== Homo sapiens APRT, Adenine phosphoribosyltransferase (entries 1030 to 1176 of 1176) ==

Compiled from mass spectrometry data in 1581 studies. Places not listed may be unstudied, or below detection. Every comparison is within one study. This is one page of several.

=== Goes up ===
- proliferative early-passage human IMR90 lung fibroblasts; Inflachromene (5 days) vs untreated: 2.5x (n=3)
- infrarenal abdominal aorta tissue from human adults; aneurysm tissue without thrombus vs control aorta: 1.6x (n=5)
- lysosomes isolated by Lyso-IP from human K562 CRISPRi cells (total lysosomal extract); ATP6V1E1 knockdown vs non-targeting control: 1.5x (n=3)
- adjacent non-tumour kidney tissue from patients with chromophobe renal cell carcinoma; chromophobe renal cell carcinoma tumour vs adjacent healthy kidney tissue: 1.7x (n=10)
- kidney organoids differentiated from human induced pluripotent stem cells; day 34 vs day 22 of differentiation: 1.6x (n=3)
- RNA-crosslinked protein interphase (OOPS) from human KU812 cells; RUNX1 depletion vs control: 1.6x (n=3)
- human LNCaP prostate cancer cells grown as 3D organoids in matrix; apalutamide-resistant vs parental: 1.5x (n=4)
- human LNCaP prostate cancer cells vs human RWPE-1 benign prostate epithelial cells; LNCaP prostate cancer cells vs benign RWPE-1 cells, both in MEM: 1.7x (n=3)
- surgically resected lung tissue from lung adenocarcinoma patients; lung adenocarcinoma vs matched adjacent normal lung: 2.1x (n=22)
- human MDA-MB-231 triple-negative breast cancer cells; radioresistant vs parental (radiosensitive): 1.8x (n=3)
- WHO grade I meningioma tumour tissue from patients; formalin-fixed paraffin-embedded vs fresh frozen preservation: 2.4x (n=8)
- conditioned medium of human MIA PaCa-2 cells; MMP15 siRNA vs control siRNA: 1.6x (n=3)
- primary human myotubes differentiated in culture from skeletal muscle myoblasts in serum-free medium; day 10 vs day 1 of differentiation, without IGF1: 1.6x (n=4)
- pancreatic cells differentiated in vitro from human embryonic stem cell line HUES8; day 59 duct-like organoids vs day 13 pancreatic progenitors: 1.5x (n=3)
- erythrocyte membrane vesicles extruded from ghosts of human donor erythrocytes; blood frozen at -80 °C for 21 days vs fresh, extruded vesicles: quantified only in EMVs, frozen (n=3)
- human RKO colorectal cancer cells; miR-497-5p mimic vs negative control mimic: 1.6x (n=3)
- human SH-SY5Y neuroblastoma cells; differentiation for 10 days vs undifferentiated, wild type: 1.6x (n=3)
- sonicate fluid from arthroplasty components removed at revision surgery from people; periprosthetic joint infection vs non-infectious arthroplasty failure: 1.8x (n=24)
- laser-microdissected grey matter of temporal cortex from human post-mortem brain; semantic dementia vs non-demented controls: 2.3x (n=22)
- post-mortem middle temporal lobe grey matter from human donors; early-onset Alzheimer's disease vs age-matched cognitively unimpaired younger controls: 1.9x (n=11)
- formalin-fixed paraffin-embedded testis biopsies from men with azoospermia; Sertoli cell only syndrome vs obstructive azoospermia with normal spermatogenesis: 1.8x (n=9)
- human U937 promonocytic cells; DON plus prostratin vs untreated: 1.4x (n=3)
- urothelial bladder cancer tissue from patients; stage T2-T3 grade 3 vs stage Ta grade 1 tumours: 1.8x (n=6)
- tissue-engineered human veins; reconditioning with whole blood vs decellularized: 1.7x (n=15)
- human WaGa Merkel cell carcinoma cells; TA shRNA knockdown vs no knockdown, both with doxycycline for 9 days: 2.2x (n=3)
- human WaGa Merkel cell carcinoma cells; TA shRNA knockdown vs wild type (10 days): 1.8x (n=3)
- human WERI-RB1 retinoblastoma cells; etoposide-resistant WERI-ETOR vs parental WERI-RB1: 2.3x (n=5)

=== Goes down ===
- primary B cells isolated from human peripheral blood and cultured; EBV infection (4 days) vs uninfected: 1.4x (n=3)
- primary B cells isolated from human peripheral blood and cultured; EBV infection (7 days) vs uninfected: 1.7x (n=3)
- primary B cells isolated from human peripheral blood and cultured; EBV infection (14 days) vs uninfected: 1.8x (n=3)
- primary B cells isolated from human peripheral blood and cultured; EBV infection (28 days) vs uninfected: 2x (n=3)
- human bone marrow reticulocytes vs human circulating reticulocytes isolated from peripheral blood; bone marrow (immature) reticulocytes vs circulating reticulocytes: 1.8x (n=4)
- human BT-549 breast cancer cells vs human MCF-10A breast epithelial cells; BT-549 triple-negative breast cancer cells vs non-tumorigenic MCF-10A cells: 2.6x (n=9)
- human cerebral organoids derived from stem cells; day 25 vs day 0 of differentiation: 2.1x (n=4)
- human cerebral organoids derived from stem cells; day 43 vs day 0 of differentiation: 2.5x (n=4)
- human cerebral organoids derived from stem cells; day 70 vs day 0 of differentiation: 2.4x (n=4)
- human cerebral organoids derived from stem cells; day 120 vs day 0 of differentiation: 2.3x (n=4)
- human colon cancer epithelial cells in culture; PCM554 vs control: 1.5x (n=3)
- 10-week cortical organoids differentiated from human induced pluripotent stem cells vs human induced pluripotent stem cells (UCLiOO017-A-1 line); cortical organoids (IDMA medium) vs undifferentiated iPSCs: 2.8x (n=3)
- 10-week cortical organoids differentiated from human induced pluripotent stem cells vs human induced pluripotent stem cells (UCLiOO017-A-1 line); cortical organoids (BrainPhys medium) vs undifferentiated iPSCs: 5x (n=3)
- cultured human cells; STM METTL3 inhibitor vs DMSO: 1.3x (n=4)
- embryoid bodies differentiated from human hi12 iPSCs vs human hi12 induced pluripotent stem cells; embryoid bodies vs iPSCs: 1.3x (n=3)
- human HCT116 colorectal cancer cells; CSC-enriched spheroids in serum-free 3D culture vs adherent parental cells in serum-containing medium: 2.2x (n=3)
- human FreeStyle 293-F (HEK293) suspension cells; AAV5 triple transfection (72 h) vs mock transfection: 2x (n=3)
- human HEK293 cells; MRPS31 knockout vs wild type: 2x (n=4)
- human HEK293 cells; COX6B1 knockout vs wild type: 1.7x (n=3)
- human HEK293 cells; ATP5F1B knockout vs wild type: 2.3x (n=3)
- human HFFF-TERT fibroblasts; MG132 (from 2 h after infection) vs no MG132, in vaccinia virus infection at 12 h: 1.3x (n=3)
- human HMC3 microglial cells; Torin2 (24 h) vs DMSO: 1.5x (n=3)
- human hiPSC-derived Ngn2-induced neurons vs human hiPSCs; Ngn2-induced neurons (18 days) vs hiPSCs: 4.2x (n=2)
- human iPSC-derived NGN2-induced glutamatergic neurons; differentiation time point 10 vs time point 1: 2.3x (n=2)
- H9 human embryonic stem cells differentiating into induced neurons by NGN2 induction; day 6 vs day 0 of neuronal differentiation: 1.6x (n=2)
- H9 human embryonic stem cells differentiating into induced neurons by NGN2 induction; day 8 vs day 0 of neuronal differentiation: 2.1x (n=2)
- H9 human embryonic stem cells differentiating into induced neurons by NGN2 induction; day 10 vs day 0 of neuronal differentiation: 2.8x (n=2)
- H9 human embryonic stem cells differentiating into induced neurons by NGN2 induction; day 12 vs day 0 of neuronal differentiation: 3.1x (n=2)
- human iPSC-derived NGN2-induced glial-free excitatory neurons (igNeurons) differentiated from iPSCs; 9 days of differentiation vs undifferentiated iPSCs: 2.8x (n=3)
- human iPSC-derived NGN2-induced glial-free excitatory neurons (igNeurons) differentiated from iPSCs; day 15 vs day 9 of differentiation: 1.7x (n=3)
- human iPSC-derived NGN2-induced glial-free excitatory neurons (igNeurons) differentiated from iPSCs; day 40 neurons vs undifferentiated iPSCs: 7.3x (n=3)
- human iPSC-derived cardiomyocytes; day 60 vs day 5 of maturation, wild type: 1.8x (n=3)
- human KOLF2.1J iPSCs differentiated into neurons in culture; day 7 of neuronal differentiation vs undifferentiated iPSCs: 2.1x (n=5)
- human KOLF2.1J iPSCs differentiated into neurons in culture; day 10 of neuronal differentiation vs undifferentiated iPSCs: 1.9x (n=5)
- human KOLF2.1J iPSCs differentiated into neurons in culture; day 14 of neuronal differentiation vs undifferentiated iPSCs: 1.5x (n=5)
- human KOLF2.1J iPSCs differentiated into neurons in culture; day 21 of neuronal differentiation vs undifferentiated iPSCs: 2x (n=5)
- human KOLF2.1J iPSCs differentiated into neurons in culture; day 28 of neuronal differentiation vs undifferentiated iPSCs: 1.8x (n=5)
- human NGN3-inducible iPSC-derived neurons (NGN3m line) differentiated in culture; day 5 vs day 0 of doxycycline-induced NGN3 differentiation: 1.9x (n=3)
- human NGN3-inducible iPSC-derived neurons (NGN3m line) differentiated in culture; day 5 vs day 3 of doxycycline-induced NGN3 differentiation: 1.6x (n=3)
- human Ff-I01 iPSCs differentiated into hepatocyte-like cells in 2D culture; day 4 of differentiation vs day 0 iPSCs: 1.3x (n=2)
- human Ff-I01 iPSCs differentiated into hepatocyte-like cells in 2D culture; day 7 of differentiation vs day 0 iPSCs: 2x (n=3)
- human Ff-I01 iPSCs differentiated into hepatocyte-like cells in 2D culture; day 9 of differentiation vs day 0 iPSCs: 2.3x (n=3)
- human Ff-I01 iPSCs differentiated into hepatocyte-like cells in 2D culture; day 11 of differentiation vs day 0 iPSCs: 2.7x (n=3); this study has 3 more such comparisons
- liver tissue from patients with hepatocellular carcinoma; hepatocellular carcinoma tumor vs adjacent non-tumor tissue: 2.4x (n=124)
- formalin-fixed paraffin-embedded liver tissue from patients with hepatocellular carcinoma; lymphocyte-rich hepatocellular carcinoma vs adjacent normal tissue: 1.6x (n=13)
- human LUHMES cells differentiated towards neurons in culture; day 15 of differentiation vs day 0, wild type: 3.1x (n=3)
- cytosolic fraction of human MB135 myoblasts with inducible PABPN1 Ala16; doxycycline-induced expanded PABPN1 (Ala16) vs vehicle: 1.6x (n=3)
- human MCF-7 breast cancer cells FACS-sorted from 3D spheroids; co-culture with neural progenitor cells vs spheroids alone: 2x (n=4)
- human MCF7 breast cancer cells; long-term estrogen-deprived (LTED) vs parental, both serum-starved and unstimulated: 2.4x (n=3)
- human MCF7 breast cancer cells; long-term estrogen-deprived (LTED) cells in their own estrogen-free medium vs parental cells in normal medium: 2.3x (n=3)
- human MCF7 breast cancer cells; long-term estrogen deprivation vs parental regular medium: 2x (n=3)
- human MDA-MB-231 breast cancer cells vs human MCF-10A breast epithelial cells; MDA-MB-231 triple-negative breast cancer cells vs non-tumorigenic MCF-10A cells: 2.7x (n=9)
- human iPSC-derived patterned motor neurons; differentiation time point 10 vs time point 1: 3.7x (n=2)
- neural progenitor cells differentiated from human induced pluripotent stem cells vs human induced pluripotent stem cells; neural progenitor cells vs pluripotent stem cells: 9.6x (n=6)
- 3D neural stem cell spheroids derived from human SBAD2 iPSCs by neural induction vs human SBAD2 induced pluripotent stem cells; day 21 neural stem cells vs day 0 iPSCs: 1.8x (n=5)
- stimulated whole saliva pooled from healthy adult volunteers; 0.22 um filtration vs non-processed: quantified only in Non-processed (n=3)
- human SH-SY5Y neuroblastoma cells; differentiated vs undifferentiated, wild type: 2.2x (n=3)
- human SH-SY5Y neuroblastoma cells; retinoic acid in 10% FBS for 6 days vs undifferentiated: 1.7x (n=3)
- human SH-SY5Y neuroblastoma cells; retinoic acid in 3% FBS for 6 days vs undifferentiated: 1.7x (n=3)
- human SKOV3-IP1 ovarian cancer cells; 500 nM decitabine vs untreated: 5.8x (n=3)
- human SNU475 hepatocarcinoma cells; PRDX6 knockout vs wild type: 1.8x (n=4)
- human pluripotent stem cells differentiating into cerebral organoids; 4 days vs 0 min of differentiation: 1.4x (n=4)
- human pluripotent stem cells differentiating into cerebral organoids; 8 days vs 0 min of differentiation: 1.8x (n=4)
- patient-derived SU-DIPGXIII diffuse midline glioma cells; FB23-2 (8 µM, 24 h) vs DMSO: 1.7x (n=3)
- human SW620 colorectal cancer cells; oxaliplatin vs untreated, both with scramble siRNA: 2.9x (n=3)
- human SW620 colorectal cancer cells; oxaliplatin vs untreated, both with OGT knockdown: 2.5x (n=3)
- culture supernatant of human THP-1 cells; TNF plus cycloheximide (24 h) vs before treatment: 2.4x (n=4)

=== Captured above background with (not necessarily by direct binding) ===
- anti-FLAG pull-downs from human 293 cells transfected with FLAG-AK2 vs anti-FLAG pull-downs from human 293 cells transfected with empty vector; FLAG-AK2 pull-down vs empty vector pull-down, both SDA crosslinked in cells: 2.2x (n=3)
- anti-HA immunoprecipitates from human ARPE19 cells with doxycycline-inducible CLN3-HA; CLN3-HA pull-down under starvation vs control pull-down: 2.4x (n=3)
- anti-FLAG pull-downs from human BT-12 atypical teratoid rhabdoid tumor cells; 3xFLAG-AMBRA1 pull-down vs 3xFLAG alone, both with pevonedistat: 2.3x (n=5)
- human cerebrospinal fluid peptides in the flow-through of mixed-mode anion exchange glycopeptide enrichment; nanoparticle set A enrichment vs no nanoparticles: quantified only in Nanoparticle A (n=2)
- human cerebrospinal fluid peptides in the flow-through of mixed-mode anion exchange glycopeptide enrichment; nanoparticle set B enrichment vs no nanoparticles: quantified only in Nanoparticle B (n=2)
- anti-FLAG pull-downs from human CHLA-06 atypical teratoid rhabdoid tumor cells; 3xFLAG-AMBRA1 pull-down vs 3xFLAG alone, both with pevonedistat: 3x (n=5)
- streptavidin pull-downs from human cultured cells expressing BirA*-Flag fusions; PHB2-BirA*-Flag pull-down vs BirA*-Flag alone: 3x (n=3)
- streptavidin pull-downs of mitochondrial fractions from human cultured cells expressing TurboID (BF) fusions; ATP5A pull-down vs mitochondrial-targeted control, empty vector, DMSO: 2.5x (n=3)
- streptavidin pull-downs of biotinylated proteins from human Flp-In T-REx 293 cells expressing FLAG-TurboID constructs; FLAG-TurboID-UPF1 vs FLAG-TurboID alone, in wild-type cells: quantified only in UPF1 WT (n=3)
- anti-HA pull-downs from human HEK293 cells; CPOX-HA pull-down vs mock: 7.3x (n=4)
- anti-GFP pull-downs from human HEK293T cells expressing EGFP-RBM10 vs anti-GFP pull-downs from human HEK293T cells expressing EGFP; EGFP-RBM10 pull-down vs EGFP alone, both untreated: 3.1x (n=3)
- click chemistry streptavidin pull-downs (hydroxylamine eluted) from human HEK293T cells; alk-16 labelling vs DMSO, both hydroxylamine eluted: 3.8x (n=3)
- streptavidin pull-downs of biotinylated proteins from human HEK293T cells; split TurboID tau repeat domain proximity labeling vs mock transfection: 2x (n=6)
- anti-His magnetic bead pull-downs from lysates of human Huh7 cells; His-VHHp62 pull-down vs beads without VHHp62: 2.1x (n=3)
- streptavidin pull-downs of biotinylated proteins from human MRC-5/hTERT lung fibroblasts expressing TurboID fusions; STAT1-TurboID vs TurboID-GFP, no IFN-α2: quantified only in STAT1 0 min (n=3)
- BioID proximity-labelled proteins from human T-REx HEK293 cells; NS2A BioID vs negative control: 11x (n=3)

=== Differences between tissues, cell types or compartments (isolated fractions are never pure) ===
- extracellular vesicles isolated by density gradient from postmortem brain tissue of individuals with Alzheimer's disease; density fraction 4 (endo-lysosomal-enriched EVs) vs fraction 1 (plasma membrane-enriched EVs): 1.8x lower (n=8)
- extracellular vesicles isolated by density gradient from postmortem brain tissue of individuals with Alzheimer's disease; density fraction 8 vs fraction 1: 2.2x lower (n=5)
- Homo sapiens cardiac progenitor cells extracellular vesicles; P3 subpopulation vs unfractionated bulk sEVs: 2x higher (n=4)
- Homo sapiens CD4+ T cells; nucleus vs cytosol, resting cells: 4x lower (n=3)
- Homo sapiens CD4+ T cells; membrane/organelle fraction vs cytosol, resting cells: 3.5x lower (n=3)
- Homo sapiens cultured cells; nucleus vs cytoplasm in mock-infected cells: 7.6x lower (n=4)
- conditioned medium of human DiFi colorectal cancer cells; exomeres vs extracellular vesicle pellet, 2D culture: 3.3x lower (n=3)
- conditioned medium of human DiFi colorectal cancer cells; supermeres vs extracellular vesicle pellet, 2D culture: 19x lower (n=3)
- conditioned medium of human DiFi colorectal cancer cells; exomeres vs extracellular vesicle pellet, 3D culture: 3.5x lower (n=3)
- conditioned medium of human DiFi colorectal cancer cells; supermeres vs extracellular vesicle pellet, 3D culture: 6.1x lower (n=3)
- Homo sapiens; embryonic stem cells vs foreskin fibroblasts: 1.5x higher (n=3)
- Homo sapiens; fibroblasts vs embryonic stem cells: 5x lower (n=3)
- laser-capture microdissected formalin-fixed lung tissue from humans; fibroblastic foci vs IPF alveoli: 1.9x lower (n=12)
- Homo sapiens; foreskin fibroblasts vs H9 embryonic stem cells: 1.4x lower (n=3)
- Homo sapiens foreskin fibroblasts; nuclear vs cytoplasmic fraction, mock-infected: 4.7x lower (n=3)
- Homo sapiens HEK293F cells; nuclear fraction vs cytoplasmic fraction: 15x lower (n=4)
- human HEK293T cells expressing cleavable epitope-tagged REEP5; microsomes vs cell lysate: 1.4x lower (n=3)
- human HEK293T cells expressing cleavable epitope-tagged SEC61b; microsomes vs cell lysate: 1.8x lower (n=3)
- Homo sapiens; HepG2 cells vs PH5CH hepatocytes: 2.5x higher (n=3)
- Homo sapiens; Huh-7 Lunet hepatoma cells vs HEK293 cells: 2x lower (n=4)
- Homo sapiens; liver sinusoidal endothelial cells vs hepatocytes: 7.2x lower (n=3)
- Homo sapiens; MCF-7 vs HEK293 cells: 1.7x higher (n=3)
- extracellular vesicles from human MDA-MB-231 breast cancer cells; MoVes vs small EVs: 2.8x lower (n=3)
- Homo sapiens; monocytes vs CD8+ T cells: 1.5x lower (n=4)
- serum-free conditioned medium of human MRC5 lung fibroblasts; extracellular vesicle fraction vs soluble factor fraction: 3.5x higher (n=5)
- human neural stem cells; nucleus vs whole cell input: 3.3x lower (n=4)
- human neural stem cells; nucleus vs cytosol: 4.2x lower (n=4)
- Homo sapiens; islets vs exocrine tissue, non-pregnant: 1.9x lower (n=6)
- Homo sapiens; RKO cells vs iPSCs: 1.3x lower (n=3)
- laser-microdissected formalin-fixed post-mortem human brain tissue; white matter vs cortex in control brain: 2x higher (n=3)

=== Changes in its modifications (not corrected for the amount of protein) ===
- K51 acetylation (P07741): human HAP1 cells; HDAC3 knockout with catalytically inactive HDAC3 vs wild type: 2.4x lower (n=3)
- S15 phosphorylation (P07741): human pancreatic ductal adenocarcinoma cells; copanlisib (24 h) vs vehicle control (24 h): 2.1x higher (n=3)
- S15 phosphorylation (P07741): human pancreatic ductal adenocarcinoma cells; copanlisib plus subasumstat (24 h) vs vehicle control (24 h): 1.9x higher (n=3)
- S30 phosphorylation (P07741): human NCI-H358 lung cancer cells; MRTX1257 (24 h) vs DMSO: 1.7x lower (n=4)
- S30 phosphorylation (P07741): human NCI-H358 lung cancer cells; MRTX1257 (72 h) vs DMSO: 2.8x lower (n=4)
- S30 phosphorylation (P07741): human OVCAR5 ovarian cancer cells; cisplatin for 24 h vs untreated, V5-CT45 cells: quantified only in CT45 untreated (n=4)
- S30 phosphorylation (P07741): human SW837 colorectal cancer cells; MRTX1257 (24 h) vs DMSO: 1.5x lower (n=4)